== Actin, alpha cardiac muscle 1 (Actc1), Rattus norvegicus [P68035] ==

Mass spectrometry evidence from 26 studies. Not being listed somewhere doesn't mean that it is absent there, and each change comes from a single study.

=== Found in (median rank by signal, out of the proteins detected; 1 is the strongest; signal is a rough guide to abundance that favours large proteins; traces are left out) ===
* heart ventricle  #2 of 2100 (1 study)
* heart  #2 of 2100 (8 studies, middle half 1 to 4)
* left atrium  #9 of 5600 (1 study)
* right atrium  #12 of 5700 (1 study)
* right ventricle  #14 of 5300 (1 study)
* cardiomyocytes  #30 of 3500 (2 studies, 20 to 39)
* left ventricle  #46 of 5400 (1 study)
* neocortex  #63 of 3300 (1 study)
* spinal dorsal horn  #63 of 1700 (1 study)
* urine  #82 of 1900 (1 study)
* astrocytes  #54 of 780 (1 study)
* C6 cells  #55 of 770 (1 study)
* colon  #89 of 1800 (1 study)
* heart left ventricle  #410 of 3600 (2 studies, 1 to 820)
* neurointermediate lobe of pituitary  #680 of 7800 (1 study)
* PC12 cells  #790 of 3600 (1 study)

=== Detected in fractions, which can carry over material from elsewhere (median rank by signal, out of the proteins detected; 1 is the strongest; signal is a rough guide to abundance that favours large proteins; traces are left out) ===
* BxPC-3 cells, extracellular vesicles (Homo sapiens with Rattus norvegicus)  #200 of 960 (1 study)
* cultured neurons, membranes  #480 of 2300 (1 study)

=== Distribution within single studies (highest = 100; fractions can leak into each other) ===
* right ventricle 100, left atrium 87, right atrium 74, left ventricle 48

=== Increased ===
* 1 day of differentiation vs undifferentiated myoblasts — membrane-enriched fraction of rat L6 myoblast cell line differentiated into myotubes — 1.8x (n=3)
* 3 days of differentiation vs undifferentiated myoblasts — membrane-enriched fraction of rat L6 myoblast cell line differentiated into myotubes — 2x (n=3)
* 7-day myotubes vs undifferentiated myoblasts — membrane-enriched fraction of rat L6 myoblast cell line differentiated into myotubes — 1.6x (n=3)

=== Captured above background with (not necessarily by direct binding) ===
* PDE3A1-mCherry pull-down vs mCherry alone — RFP-Trap pull-downs from neonatal rat ventricular myocytes — 2.1x (n=3)

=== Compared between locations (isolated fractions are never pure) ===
* synaptic vesicle fraction vs synaptosome fraction — Rattus norvegicus brain — 10x lower (n=3)
* left atrium vs left ventricle — heart tissue of rats — 1.8x higher (n=3)